**Gallus gallus CBFD_NFYB_HMF domain-containing protein (CHRAC1)**

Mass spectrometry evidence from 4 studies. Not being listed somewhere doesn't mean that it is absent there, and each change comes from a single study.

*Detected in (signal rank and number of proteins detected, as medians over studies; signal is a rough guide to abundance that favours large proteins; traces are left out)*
- chondrogenic micromass culture; rank 1200 of 5900 (1 study)
- DT40 cells; rank 2500 of 5100 (2 studies, 2200 to 2900)
- midbrain; rank 3500 of 5800 (1 study)

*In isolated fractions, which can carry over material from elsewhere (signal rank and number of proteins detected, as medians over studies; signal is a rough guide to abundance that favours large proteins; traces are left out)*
- DT40 cells, chromatin; rank 290 of 4200 (1 study)

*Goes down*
- day 15 vs day 1 of chondrogenic culture [chondrogenic micromass cultures from chicken embryonic limb bud chondroprogenitor cells]: 8.6x (n=3)
- day 6 vs day 1 of chondrogenic culture [chondrogenic micromass cultures from chicken embryonic limb bud chondroprogenitor cells]: 7.8x (n=3)